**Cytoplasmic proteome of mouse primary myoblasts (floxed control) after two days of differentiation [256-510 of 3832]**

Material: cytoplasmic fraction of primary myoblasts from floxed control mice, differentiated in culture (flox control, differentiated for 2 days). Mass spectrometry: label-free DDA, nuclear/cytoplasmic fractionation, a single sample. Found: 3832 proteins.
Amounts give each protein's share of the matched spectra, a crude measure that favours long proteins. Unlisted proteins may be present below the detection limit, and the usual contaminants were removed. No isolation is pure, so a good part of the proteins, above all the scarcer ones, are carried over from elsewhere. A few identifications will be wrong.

| rank | gene | name | share (%) | annotated in |
| --- | --- | --- | --- | --- |
| 256 | Idh1 | Isocitrate dehydrogenase [NADP] cytoplasmic | 0.064 | cytoplasm and cytosol |
| 257 | Hadhb | Trifunctional enzyme subunit beta, mitochondrial | 0.064 | mitochondrion and endoplasmic reticulum |
| 258 | Pabpc1 | Polyadenylate-binding protein 1 | 0.064 | cytoplasm and stress granule |
| 259 | Ugp2 | UTP--glucose-1-phosphate uridylyltransferase | 0.064 | cytoplasm |
| 260 | Nucb1 | Nucleobindin-1 | 0.064 | Golgi and cytoplasm |
| 261 | Pdlim5 | PDZ and LIM domain protein 5 | 0.064 | postsynaptic density and presynapse |
| 262 | Aldh2 | Aldehyde dehydrogenase, mitochondrial | 0.064 | mitochondrion |
| 263 | Ap2a1 | AP-2 complex subunit alpha-1 | 0.062 | cell membrane and membrane |
| 264 | Stat1 | Signal transducer and activator of transcription 1 | 0.062 | cytoplasm and nucleus |
| 265 | Atp6v1a | V-type proton ATPase catalytic subunit A | 0.062 | cytoplasm and cytosol |
| 266 | Pfkl | ATP-dependent 6-phosphofructokinase, liver type | 0.062 | cytoplasm |
| 267 | Dnm2 | Dynamin-2 | 0.062 | cytoplasm and cytoskeleton |
| 268 | Bag3 | BAG family molecular chaperone regulator 3 | 0.062 | nucleus and cytoplasm |
| 269 | Rpl4 | Large ribosomal subunit protein uL4 | 0.062 | cytoplasm |
| 270 | Nsf | Vesicle-fusing ATPase | 0.062 | cytoplasm |
| 271 | Psmc1 | 26S proteasome regulatory subunit 4 | 0.062 | cytoplasm and nucleus |
| 272 | Ckap5 | Cytoskeleton-associated protein 5 | 0.062 | cytoplasm and cytoskeleton |
| 273 | Rpsa | Small ribosomal subunit protein uS2 | 0.062 | cell membrane and cytoplasm |
| 274 | Rock2 | Rho-associated protein kinase 2 | 0.062 | cytoplasm and cell membrane |
| 275 | Plod1 | Procollagen-lysine,2-oxoglutarate 5-dioxygenase 1 | 0.062 | rough endoplasmic reticulum membrane |
| 276 | Pdgfrb | Platelet-derived growth factor receptor beta | 0.062 | cell membrane and cytoplasmic vesicle |
| 277 | Itgav | Integrin alpha-V | 0.062 | cell membrane and cell junction |
| 278 | Esyt2 | Extended synaptotagmin-2 | 0.062 | cell membrane and endoplasmic reticulum |
| 279 | Sparc | SPARC | 0.061 | secreted and extracellular space |
| 280 | Rab2a | Ras-related protein Rab-2A | 0.061 | endoplasmic reticulum and melanosome |
| 281 | Atp5pb | ATP synthase peripheral stalk subunit b, mitochondrial | 0.061 | mitochondrion |
| 282 | Stat3 | Signal transducer and activator of transcription 3 | 0.061 | cytoplasm and nucleus |
| 283 | Myh10 | Myosin-10 | 0.061 | cell projection and lamellipodium |
| 284 | Yars1 | Tyrosine--tRNA ligase, cytoplasmic | 0.061 | cytoplasm and nucleus |
| 285 | G6pdx | Glucose-6-phosphate 1-dehydrogenase X | 0.061 | cytoplasm and cytosol |
| 286 | Glg1 | Golgi apparatus protein 1 | 0.061 | cell membrane and Golgi |
| 287 | Trap1 | Heat shock protein 75 kDa, mitochondrial | 0.061 | mitochondrion |
| 288 | Niban1 | Protein Niban 1 | 0.061 | cytoplasm and membrane |
| 289 | Por | NADPH--cytochrome P450 reductase | 0.061 | endoplasmic reticulum |
| 290 | Ran | GTP-binding nuclear protein Ran | 0.061 | nucleus and cytoplasm |
| 291 | Hectd1 | E3 ubiquitin-protein ligase HECTD1 | 0.061 |  |
| 292 | Xpo1 | Exportin-1 | 0.061 | cytoplasm and nucleus |
| 293 | Cse1l | Exportin-2 | 0.061 | cytoplasm and nucleus |
| 294 | Mia3 | Transport and Golgi organization protein 1 homolog | 0.061 | endoplasmic reticulum |
| 295 | Ttll12 | Tubulin--tyrosine ligase-like protein 12 | 0.059 | cytoplasm and midbody |
| 296 | Txndc5 | Thioredoxin domain-containing protein 5 | 0.059 | endoplasmic reticulum |
| 297 | Lpp | Lipoma-preferred partner homolog | 0.059 | nucleus and cytoplasm |
| 298 | Lta4h | Leukotriene A-4 hydrolase | 0.059 | cytoplasm |
| 299 | Tubb6 | Tubulin beta-6 chain | 0.059 | cytoplasm and cytoskeleton |
| 300 | Acadl | Long-chain specific acyl-CoA dehydrogenase, mitochondrial | 0.059 | mitochondrion |
| 301 | Fkbp10 | Peptidyl-prolyl cis-trans isomerase FKBP10 | 0.059 | endoplasmic reticulum |
| 302 | Ap3b1 | AP-3 complex subunit beta-1 | 0.059 | cytoplasmic vesicle and clathrin-coated vesicle membrane |
| 303 | Acadvl | Very long-chain specific acyl-CoA dehydrogenase, mitochondrial | 0.059 | mitochondrion |
| 304 | Obsl1 | Obscurin-like protein 1 | 0.059 | cytoplasm and perinuclear region |
| 305 | Hk1 | Hexokinase-1 | 0.059 | mitochondrion and cytoplasm |
| 306 | H6pd | GDH/6PGL endoplasmic bifunctional protein | 0.059 | endoplasmic reticulum |
| 307 | Pdxdc1 | Pyridoxal-dependent decarboxylase domain-containing protein 1 | 0.059 |  |
| 308 | Vat1 | Synaptic vesicle membrane protein VAT-1 homolog | 0.059 | cytoplasm and mitochondrion |
| 309 | Vdac1 | Non-selective voltage-gated ion channel VDAC1 | 0.059 | mitochondrion and cell membrane |
| 310 | Gspt1 | Eukaryotic peptide chain release factor GTP-binding subunit ERF3A | 0.059 |  |
| 311 | Rcn3 | Reticulocalbin-3 | 0.059 | endoplasmic reticulum |
| 312 | Psmd3 | 26S proteasome non-ATPase regulatory subunit 3 | 0.059 |  |
| 313 | Cluh | Clustered mitochondria protein homolog | 0.057 | cytoplasm and cytoplasmic granule |
| 314 | Prkcsh | Glucosidase 2 subunit beta | 0.057 | endoplasmic reticulum |
| 315 | Inppl1 | Phosphatidylinositol 3,4,5-trisphosphate 5-phosphatase 2 | 0.057 | cytoplasm and cytosol |
| 316 | Cs | Citrate synthase, mitochondrial | 0.057 | mitochondrion |
| 317 | Ddx1 | ATP-dependent RNA helicase DDX1 | 0.057 | nucleus and cytoplasm |
| 318 | Col5a2 | Collagen alpha-2(V) chain | 0.057 | secreted and extracellular space |
| 319 | Myl6 | Myosin light polypeptide 6 | 0.057 |  |
| 320 | Ryr1 | Ryanodine receptor 1 | 0.057 | sarcoplasmic reticulum membrane |
| 321 | Enpp1 | Ectonucleotide pyrophosphatase/phosphodiesterase family member 1 | 0.057 | cell membrane and basolateral cell membrane |
| 322 | Eif3b | Eukaryotic translation initiation factor 3 subunit B | 0.057 | cytoplasm and stress granule |
| 323 | Tagln2 | Transgelin-2 | 0.057 |  |
| 324 | Hspa1b | Heat shock 70 kDa protein 1B | 0.057 | cytoplasm and cytoskeleton |
| 325 | Dnm1l | Dynamin-1-like protein | 0.057 | cytoplasm and cytosol |
| 326 | Cap1 | Adenylyl cyclase-associated protein 1 | 0.057 | cell membrane |
| 327 | Col6a3 | Collagen alpha-3(VI) chain | 0.057 |  |
| 328 | Eif2s2 | Eukaryotic translation initiation factor 2 subunit 2 | 0.057 | cytoplasm and cytosol |
| 329 | Ppfibp1 | Liprin-beta-1 | 0.057 | cytoplasm and cell cortex |
| 330 | Idh2 | Isocitrate dehydrogenase [NADP], mitochondrial | 0.057 | mitochondrion |
| 331 | Rpn2 | Dolichyl-diphosphooligosaccharide--protein glycosyltransferase subunit 2 | 0.057 | endoplasmic reticulum |
| 332 | Pfkm | ATP-dependent 6-phosphofructokinase, muscle type | 0.057 | cytoplasm and cell projection |
| 333 | Fbn1 | Fibrillin-1 | 0.057 | secreted and extracellular space |
| 334 | Capzb | F-actin-capping protein subunit beta | 0.056 | cytoplasm and cytoskeleton |
| 335 | Cyfip1 | Cytoplasmic FMR1-interacting protein 1 | 0.056 | cytoplasm and perinuclear region |
| 336 | Lox | Protein-lysine 6-oxidase | 0.056 | secreted and extracellular space |
| 337 | Ugdh | UDP-glucose 6-dehydrogenase | 0.056 |  |
| 338 | Ppa1 | Inorganic pyrophosphatase | 0.056 | cytoplasm |
| 339 | Ankfy1 | Rabankyrin-5 | 0.056 | cytoplasm and endosome membrane |
| 340 | Sucla2 | Succinate--CoA ligase [ADP-forming] subunit beta, mitochondrial | 0.056 | mitochondrion |
| 341 | Gart | Trifunctional purine biosynthetic protein adenosine-3 | 0.056 |  |
| 342 | Ctnnb1 | Catenin beta-1 | 0.056 | cytoplasm and nucleus |
| 343 | Manf | Mesencephalic astrocyte-derived neurotrophic factor | 0.056 | secreted and endoplasmic reticulum |
| 344 | Rps4x | Small ribosomal subunit protein eS4 | 0.056 | cytoplasm and nucleus |
| 345 | Srm | Spermidine synthase | 0.056 |  |
| 346 | Ipo4 | Importin-4 | 0.056 | cytoplasm and nucleus |
| 347 | Uba2 | SUMO-activating enzyme subunit 2 | 0.056 | cytoplasm and nucleus |
| 348 | Atl3 | Atlastin-3 | 0.056 | endoplasmic reticulum |
| 349 | Ctps1 | CTP synthase 1 | 0.056 | cytoplasm and cytosol |
| 350 | Eif3l | Eukaryotic translation initiation factor 3 subunit L | 0.056 | cytoplasm |
| 351 | Psmd6 | 26S proteasome non-ATPase regulatory subunit 6 | 0.056 |  |
| 352 | Lman1 | Protein ERGIC-53 | 0.054 | endoplasmic reticulum and Golgi |
| 353 | Psmc5 | 26S proteasome regulatory subunit 8 | 0.054 | cytoplasm and nucleus |
| 354 | Mapk1 | Mitogen-activated protein kinase 1 | 0.054 | cytoplasm and cytoskeleton |
| 355 | Phgdh | D-3-phosphoglycerate dehydrogenase | 0.054 |  |
| 356 | Klc1 | Kinesin light chain 1 | 0.054 | cell projection and growth cone |
| 357 | P3h1 | Prolyl 3-hydroxylase 1 | 0.054 | endoplasmic reticulum and secreted |
| 358 | Idh3a | Isocitrate dehydrogenase [NAD] subunit alpha, mitochondrial | 0.054 | mitochondrion |
| 359 | Itga5 | Integrin alpha-5 | 0.054 | cell membrane and cell junction |
| 360 | Lrpap1 | Alpha-2-macroglobulin receptor-associated protein | 0.054 | rough endoplasmic reticulum lumen and endoplasmic reticulum |
| 361 | Bin1 | Myc box-dependent-interacting protein 1 | 0.054 | nucleus and cytoplasm |
| 362 | Rps27a | Ubiquitin-ribosomal protein eS31 fusion protein | 0.054 | cytoplasm and nucleus |
| 363 | Rpl3 | Large ribosomal subunit protein uL3 | 0.054 | nucleus and nucleolus |
| 364 | Rpl7 | Large ribosomal subunit protein uL30 | 0.054 | cytoplasm |
| 365 | Gls | Glutaminase kidney isoform, mitochondrial | 0.054 | mitochondrion and cytoplasm |
| 366 | Gnai2 | Guanine nucleotide-binding protein G(i) subunit alpha-2 | 0.054 | cytoplasm and cytoskeleton |
| 367 | Col6a1 | Collagen alpha-1(VI) chain | 0.054 | secreted and extracellular space |
| 368 | Myo1c | Unconventional myosin-Ic | 0.054 | cytoplasm and nucleus |
| 369 | Psmd11 | 26S proteasome non-ATPase regulatory subunit 11 | 0.054 |  |
| 370 | Ckap4 | Cytoskeleton-associated protein 4 | 0.054 | endoplasmic reticulum and cell membrane |
| 371 | Eif5b | Eukaryotic translation initiation factor 5B | 0.054 | cytoplasm |
| 372 | Arhgdia | Rho GDP-dissociation inhibitor 1 | 0.054 | cytoplasm |
| 373 | Kars1 | Lysine--tRNA ligase | 0.054 | cytoplasm and cytosol |
| 374 | Hspb1 | Heat shock protein beta-1 | 0.052 | cytoplasm and nucleus |
| 375 | Cul1 | Cullin-1 | 0.052 |  |
| 376 | Gsto1 | Glutathione S-transferase omega-1 | 0.052 | cytoplasm and cytosol |
| 377 | Myo1e | Unconventional myosin-Ie | 0.052 | cytoplasm and cell junction |
| 378 | Rhoa | Transforming protein RhoA | 0.052 | cell membrane and cytoplasm |
| 379 | Hnrnpk | Heterogeneous nuclear ribonucleoprotein K | 0.052 | cytoplasm and nucleus |
| 380 | Psmc3 | 26S proteasome regulatory subunit 6A | 0.052 | cytoplasm and nucleus |
| 381 | Vwa5a | von Willebrand factor A domain-containing protein 5A | 0.052 |  |
| 382 | Rnh1 | Ribonuclease inhibitor | 0.052 | cytoplasm and nucleus |
| 383 | Rps3a | Small ribosomal subunit protein eS1 | 0.052 | cytoplasm and nucleus |
| 384 | Fat1 | FAT atypical cadherin 1 | 0.052 |  |
| 385 | Pdha1 | Pyruvate dehydrogenase E1 component subunit alpha, somatic form, mitochondrial | 0.052 | mitochondrion |
| 386 | Ipo7 | Importin-7 | 0.052 | cytoplasm and nucleus |
| 387 | Dpp3 | Dipeptidyl peptidase 3 | 0.052 | cytoplasm and cytosol |
| 388 | Mthfd1l | Monofunctional C1-tetrahydrofolate synthase, mitochondrial | 0.052 | mitochondrion |
| 389 | Ehbp1l1 | EH domain-binding protein 1-like protein 1 | 0.052 | endosome and recycling endosome |
| 390 | Gys1 | Glycogen [starch] synthase, muscle | 0.051 |  |
| 391 | Gfpt1 | Glutamine--fructose-6-phosphate aminotransferase [isomerizing] 1 | 0.051 |  |
| 392 | Ncl | Nucleolin | 0.051 | nucleus and nucleolus |
| 393 | Tmsb10 | Thymosin beta-10 | 0.051 | cytoplasm and cytoskeleton |
| 394 | Cnn3 | Calponin-3 | 0.051 |  |
| 395 | Prdx2 | Peroxiredoxin-2 | 0.051 | cytoplasm |
| 396 | Spag9 | C-Jun-amino-terminal kinase-interacting protein 4 | 0.051 | cytoplasm and perinuclear region |
| 397 | Cryab | Alpha-crystallin B chain | 0.051 | cytoplasm and cytosol |
| 398 | Atp5pd | ATP synthase peripheral stalk subunit d, mitochondrial | 0.051 | mitochondrion |
| 399 | Dync1li1 | Cytoplasmic dynein 1 light intermediate chain 1 | 0.051 | cytoplasm and chromosome |
| 400 | Nes | Nestin | 0.051 |  |
| 401 | Acot9 | Acyl-coenzyme A thioesterase 9, mitochondrial | 0.051 | mitochondrion |
| 402 | Mb | Myoglobin | 0.051 | cytoplasm and sarcoplasm |
| 403 | Rps6ka3 | Ribosomal protein S6 kinase alpha-3 | 0.051 | nucleus and cytoplasm |
| 404 | Upf1 | Regulator of nonsense transcripts 1 | 0.051 | cytoplasm and p-body |
| 405 | Pgam2 | Phosphoglycerate mutase 2 | 0.051 |  |
| 406 | Atp5f1c | ATP synthase F(1) complex subunit gamma, mitochondrial | 0.051 | mitochondrion |
| 407 | Psat1 | Phosphoserine aminotransferase | 0.051 |  |
| 408 | Eif4g2 | Eukaryotic translation initiation factor 4 gamma 2 | 0.051 |  |
| 409 | Niban2 | Protein Niban 2 | 0.051 | cytoplasm and cytosol |
| 410 | Samhd1 | Deoxynucleoside triphosphate triphosphohydrolase SAMHD1 | 0.051 | nucleus and chromosome |
| 411 | Col3a1 | Collagen alpha-1(III) chain | 0.051 | secreted and extracellular space |
| 412 | Ctsb | Cathepsin B | 0.049 | lysosome and melanosome |
| 413 | Washc2 | WASH complex subunit 2 | 0.049 | early endosome membrane and cell membrane |
| 414 | Mvp | Major vault protein | 0.049 | cytoplasm and nucleus |
| 415 | Gstm2 | Glutathione S-transferase Mu 2 | 0.049 | cytoplasm |
| 416 | FAM120A | Constitutive coactivator of PPAR-gamma-like protein 1 | 0.049 | cytoplasm and cell membrane |
| 417 | Fscn1 | Fascin | 0.049 | cytoplasm and cytosol |
| 418 | Zmpste24 | CAAX prenyl protease 1 homolog | 0.049 | endoplasmic reticulum and nucleus |
| 419 | Capn1 | Calpain-1 catalytic subunit | 0.049 | cytoplasm and cell membrane |
| 420 | Lman2 | Vesicular integral-membrane protein VIP36 | 0.049 | Golgi |
| 421 | Sec16a | Protein transport protein Sec16A | 0.049 | endoplasmic reticulum and Golgi |
| 422 | Ptk7 | Inactive tyrosine-protein kinase 7 | 0.049 | membrane and cell junction |
| 423 | Ddost | Dolichyl-diphosphooligosaccharide--protein glycosyltransferase 48 kDa subunit | 0.049 | endoplasmic reticulum |
| 424 | Wnk1 | Serine/threonine-protein kinase WNK1 | 0.049 | cytoplasm and nucleus |
| 425 | Gpd2 | Glycerol-3-phosphate dehydrogenase, mitochondrial | 0.049 | mitochondrion |
| 426 | Cul4b | Cullin-4B | 0.049 | cytoplasm and nucleus |
| 427 | Ptgis | Prostacyclin synthase | 0.049 | endoplasmic reticulum |
| 428 | Akap13 | A-kinase anchor protein 13 | 0.049 | cytoplasm and cytosol |
| 429 | Ap1g1 | AP-1 complex subunit gamma-1 | 0.049 | Golgi and cytoplasmic vesicle |
| 430 | Itga7 | Integrin alpha-7 | 0.049 | membrane |
| 431 | Dock7 | Dedicator of cytokinesis protein 7 | 0.049 | cell projection and axon |
| 432 | Colgalt1 | Procollagen galactosyltransferase 1 | 0.049 | endoplasmic reticulum |
| 433 | Impdh2 | Inosine-5'-monophosphate dehydrogenase 2 | 0.049 | cytoplasm and nucleus |
| 434 | Calm1 | Calmodulin-1 | 0.049 | cytoplasm and cytoskeleton |
| 435 | Asah1 | Acid ceramidase | 0.047 | lysosome and secreted |
| 436 | Psma7 | Proteasome subunit alpha type-7 | 0.047 | cytoplasm and nucleus |
| 437 | Slc3a2 | Amino acid transporter heavy chain SLC3A2 | 0.047 | apical cell membrane and cell membrane |
| 438 | Myh1 | Myosin-1 | 0.047 | cytoplasm and myofibril |
| 439 | Ktn1 | Kinectin | 0.047 | endoplasmic reticulum |
| 440 | Prmt1 | Protein arginine N-methyltransferase 1 | 0.047 | nucleus and nucleoplasm |
| 441 | Edc4 | Enhancer of mRNA-decapping protein 4 | 0.047 | cytoplasm and p-body |
| 442 | Nomo1 | BOS complex subunit NOMO1 | 0.047 | endoplasmic reticulum |
| 443 | Ap2m1 | AP-2 complex subunit mu | 0.047 | cell membrane and membrane |
| 444 | Psmc4 | 26S proteasome regulatory subunit 6B | 0.047 | cytoplasm and nucleus |
| 445 | Pdhb | Pyruvate dehydrogenase E1 component subunit beta, mitochondrial | 0.047 | mitochondrion |
| 446 | Itga1 | Integrin alpha-1 | 0.047 | membrane |
| 447 | Pnp | Purine nucleoside phosphorylase | 0.047 | cytoplasm |
| 448 | Cat | Catalase | 0.047 | peroxisome |
| 449 | Etfa | Electron transfer flavoprotein subunit alpha, mitochondrial | 0.047 | mitochondrion |
| 450 | Fh | Fumarate hydratase, mitochondrial | 0.047 | mitochondrion and cytoplasm |
| 451 | Plod3 | Multifunctional procollagen lysine hydroxylase and glycosyltransferase LH3 | 0.047 | rough endoplasmic reticulum and endoplasmic reticulum |
| 452 | Etfb | Electron transfer flavoprotein subunit beta | 0.047 | mitochondrion |
| 453 | Dlat | Dihydrolipoyllysine-residue acetyltransferase component of pyruvate dehydrogenase complex, mitochondrial | 0.047 | mitochondrion |
| 454 | Plaa | Phospholipase A-2-activating protein | 0.047 | nucleus and cytoplasm |
| 455 | Osbp | Oxysterol-binding protein 1 | 0.047 | cytoplasm and cytosol |
| 456 | Rigi | Antiviral innate immune response receptor RIG-I | 0.047 | cytoplasm and cell projection |
| 457 | Unc45b | Protein unc-45 homolog B | 0.047 | cytoplasm and myofibril |
| 458 | Golga4 | Golgin subfamily A member 4 | 0.047 | cytoplasm and Golgi |
| 459 | Syncrip | Heterogeneous nuclear ribonucleoprotein Q | 0.047 | nucleus and nucleoplasm |
| 460 | Sec23ip | SEC23-interacting protein | 0.046 | cytoplasmic vesicle and copii-coated vesicle membrane |
| 461 | Dglucy | D-glutamate cyclase, mitochondrial | 0.046 | mitochondrion |
| 462 | Rab14 | Ras-related protein Rab-14 | 0.046 | recycling endosome and early endosome membrane |
| 463 | Clic1 | Chloride intracellular channel protein 1 | 0.046 | nucleus and cytoplasm |
| 464 | Ca3 | Carbonic anhydrase 3 | 0.046 | cytoplasm |
| 465 | Psma1 | Proteasome subunit alpha type-1 | 0.046 | cytoplasm and nucleus |
| 466 | Iars2 | Isoleucine--tRNA ligase, mitochondrial | 0.046 | mitochondrion |
| 467 | Nap1l1 | Nucleosome assembly protein 1-like 1 | 0.046 | nucleus and cytoplasm |
| 468 | Mtor | Serine/threonine-protein kinase mTOR | 0.046 | lysosome and endoplasmic reticulum |
| 469 | Epb41l3 | Band 4.1-like protein 3 | 0.046 | cytoplasm and cytoskeleton |
| 470 | Arhgef1 | Rho guanine nucleotide exchange factor 1 | 0.046 | cytoplasm and membrane |
| 471 | Actr3 | Actin-related protein 3 | 0.046 | cytoplasm and cytoskeleton |
| 472 | Ahcyl1 | S-adenosylhomocysteine hydrolase-like protein 1 | 0.046 | endoplasmic reticulum and cytoplasm |
| 473 | Zyx | Zyxin | 0.046 | cytoplasm and cytoskeleton |
| 474 | Taldo1 | Transaldolase | 0.046 | nucleus and cytoplasm |
| 475 | Gmps | GMP synthase [glutamine-hydrolyzing] | 0.046 | cytoplasm and cytosol |
| 476 | Atxn10 | Ataxin-10 | 0.046 | cytoplasm and perinuclear region |
| 477 | Eif2s1 | Eukaryotic translation initiation factor 2 subunit 1 | 0.046 | cytoplasm and stress granule |
| 478 | Col12a1 | Collagen alpha-1(XII) chain | 0.046 | secreted and extracellular space |
| 479 | Klhl41 | Kelch-like protein 41 | 0.046 | cytoplasm and cytoskeleton |
| 480 | Cul5 | Cullin-5 | 0.046 | nucleus |
| 481 | Dstn | Destrin | 0.046 |  |
| 482 | Eno3 | Beta-enolase | 0.046 | cytoplasm |
| 483 | Pebp1 | Phosphatidylethanolamine-binding protein 1 | 0.046 | cytoplasm |
| 484 | Fam114a1 | Protein Noxp20 | 0.046 | cytoplasm |
| 485 | Golga2 | Golgin subfamily A member 2 | 0.046 | Golgi and endoplasmic reticulum |
| 486 | Dhx15 | ATP-dependent RNA helicase DHX15 | 0.046 | nucleus and nucleolus |
| 487 | Napa | Alpha-soluble NSF attachment protein | 0.046 | cell membrane |
| 488 | Gnb2 | Guanine nucleotide-binding protein G(I)/G(S)/G(T) subunit beta-2 | 0.046 | cytoplasm and perinuclear region |
| 489 | Uap1l1 | UDP-N-acetylhexosamine pyrophosphorylase-like protein 1 | 0.046 |  |
| 490 | Prdx6 | Peroxiredoxin-6 | 0.044 | cytoplasm and lysosome |
| 491 | Hars1 | Histidine--tRNA ligase, cytoplasmic | 0.044 | cytoplasm |
| 492 | Cep170 | Centrosomal protein of 170 kDa | 0.044 | cytoplasm and cytoskeleton |
| 493 | Sec13 | Protein SEC13 homolog | 0.044 | cytoplasmic vesicle and copii-coated vesicle membrane |
| 494 | Psmd12 | 26S proteasome non-ATPase regulatory subunit 12 | 0.044 |  |
| 495 | Snx2 | Sorting nexin-2 | 0.044 | early endosome membrane and cell projection |
| 496 | Trim28 | Transcription intermediary factor 1-beta | 0.044 | nucleus |
| 497 | Fkbp9 | Peptidyl-prolyl cis-trans isomerase FKBP9 | 0.044 | endoplasmic reticulum |
| 498 | Eif3i | Eukaryotic translation initiation factor 3 subunit I | 0.044 | cytoplasm |
| 499 | Prrc2c | Protein PRRC2C | 0.044 | cytoplasm and stress granule |
| 500 | Prdx5 | Peroxiredoxin-5, mitochondrial | 0.044 | mitochondrion and cytoplasm |
| 501 | Paics | Bifunctional phosphoribosylaminoimidazole carboxylase/phosphoribosylaminoimidazole succinocarboxamide synthetase | 0.044 |  |
| 502 | Got1 | Aspartate aminotransferase, cytoplasmic | 0.044 | cytoplasm |
| 503 | Pa2g4 | Proliferation-associated protein 2G4 | 0.044 | cytoplasm and nucleus |
| 504 | Washc5 | WASH complex subunit 5 | 0.044 | cytoplasm and cytosol |
| 505 | Tpt1 | Translationally-controlled tumor protein | 0.044 | cytoplasm |
| 506 | Ppid | Peptidyl-prolyl cis-trans isomerase D | 0.044 | cytoplasm and nucleus |
| 507 | Slc25a24 | Mitochondrial adenyl nucleotide antiporter SLC25A24 | 0.044 | mitochondrion |
| 508 | Trim72 | Tripartite motif-containing protein 72 | 0.044 | cell membrane and sarcolemma |
| 509 | Lamp1 | Lysosome-associated membrane glycoprotein 1 | 0.044 | lysosome and endosome membrane |
| 510 | Etfdh | Electron transfer flavoprotein-ubiquinone oxidoreductase, mitochondrial | 0.044 | mitochondrion |